# Staphylococcus aureus prmA (Ribosomal protein L11 methyltransferase)

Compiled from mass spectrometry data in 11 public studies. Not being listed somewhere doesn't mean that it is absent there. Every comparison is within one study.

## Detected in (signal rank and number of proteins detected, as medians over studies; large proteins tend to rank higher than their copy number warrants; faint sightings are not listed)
cultured cells: no. 850 of 1600 (10 studies, middle half 640 to 950)

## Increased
Staphylococcus aureus USA300 Lac (JE2) cells | 6 µM L15 (5 h) vs DMSO | 2.6-fold (n=4)
Staphylococcus aureus JE2 (MRSA) cultures grown on agar | growth in milk vs growth on bovine serum | 2.6-fold (n=5)

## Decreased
Staphylococcus aureus NCTC8325 cultures in Mueller-Hinton broth | stationary phase vs exponential phase | 3.7-fold (n=4)
ciprofloxacin-sensitive Staphylococcus aureus (strain NCTC 8325 background) | A549 cell infection environment vs TSB medium | 1.6-fold (n=3)
cells of Staphylococcus aureus USA300 LAC grown in TSB | 16 h vs 3 h of growth | 1.6-fold (n=4)
Staphylococcus aureus JE2 (MRSA) cultures grown on agar | growth on bovine serum vs growth on BHI | 3.1-fold (n=5)